**PRDX6 (Peroxiredoxin-6), Bos taurus**

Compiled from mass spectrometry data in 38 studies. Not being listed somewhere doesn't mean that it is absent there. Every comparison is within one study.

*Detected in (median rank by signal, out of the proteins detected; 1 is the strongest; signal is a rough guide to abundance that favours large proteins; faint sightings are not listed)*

* rumen wall  rank 4 of 560 (1 study)
* granulosa cells  rank 20 of 4100 (1 study)
* submandibular gland  rank 28 of 3100 (1 study)
* kidney  rank 52 of 5200 (1 study)
* rumen epithelium  rank 40 of 3000 (1 study)
* arcuate nucleus  rank 67 of 4300 (1 study)
* soft palate epithelial cells (Bos taurus with Foot-and-mouth disease virus)  rank 64 of 2400 (1 study)
* liver  rank 52 of 720 (1 study)
* endometrial epithelial cells  rank 80 of 1700 (1 study)
* testis  rank 130 of 4400 (1 study)
* anterior pituitary  rank 140 of 3800 (1 study)
* corpus luteum  rank 110 of 1700 (1 study)
* vitreous humor  rank 130 of 1200 (1 study)
* skeletal muscle  rank 96 of 580 (2 studies, 83 to 110)
* longissimus thoracis muscle  rank 99 of 600 (1 study)
* blood serum  rank 95 of 400 (1 study)
* embryo  rank 200 of 1700 (1 study)
* oocytes  rank 130 of 700 (2 studies, 120 to 140)
* cumulus cells  rank 230 of 2100 (1 study)
* cerebral cortex  rank 190 of 1200 (1 study)
* MDBK cells  rank 340 of 3100 (1 study)
* foodcrust  rank 95 of 230 (1 study)
* MDBK cells (Bos taurus with Caprine alphaherpesvirus 1)  rank 360 of 3100 (1 study)
* milk somatic cells  rank 270 of 1500 (1 study)
* peripheral blood lymphocytes  rank 300 of 1900 (1 study)
* 8-12 cell embryo  rank 280 of 1600 (1 study)
* myoblasts  rank 530 of 4800 (1 study)
* 4-6 cell embryo  rank 320 of 1600 (1 study)
* blastocyst  rank 610 of 2200 (2 studies, 250 to 970)
* sperm  rank 1000 of 2000 (2 studies, 1000 to 1100)

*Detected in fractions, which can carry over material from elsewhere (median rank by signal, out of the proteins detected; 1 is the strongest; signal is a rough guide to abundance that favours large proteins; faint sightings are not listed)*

* lens cortex, insoluble fraction  rank 63 of 1200 (1 study)
* lens cortex, soluble fraction  rank 51 of 710 (1 study)
* vitreous humor, extracellular vesicles  rank 76 of 970 (1 study)
* rod outer segments, membranes  rank 210 of 2900 (1 study)
* BL20 cells, extracellular vesicles (Bos taurus with Theileria annulata)  rank 110 of 810 (1 study)
* uterine fluid, extracellular vesicles  rank 230 of 1600 (2 studies, 160 to 300)
* oviduct, decellularized extracellular matrix  rank 630 of 2500 (1 study)
* heart, mitochondria  rank 920 of 3500 (1 study)

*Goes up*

* estrous cycle day 8-12 vs day 5-7 [corpus luteum of German Fleckvieh dairy cows]: 1.6x (n=8)

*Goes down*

* injury plus cytokines vs untreated [culture medium of knee articular cartilage explants from 1-2-week-old calves]: 2x (n=3)

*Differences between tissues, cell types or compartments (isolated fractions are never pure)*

* endometrium vs oviduct [Bos taurus decellularized extracellular matrix]: 1.7x lower (n=10)
* outer cortex region 1 vs outer cortex region 2 [insoluble fraction of lens cortex fiber cells from bovine lenses]: 2x lower (n=4)
* outer cortex region 1 vs outer cortex region 2 [soluble fraction of lens cortex fiber cells from bovine lenses]: 2.1x lower (n=4)
* outer cortex region 2 vs inner cortex [insoluble fraction of lens cortex fiber cells from bovine lenses]: 1.7x lower (n=4)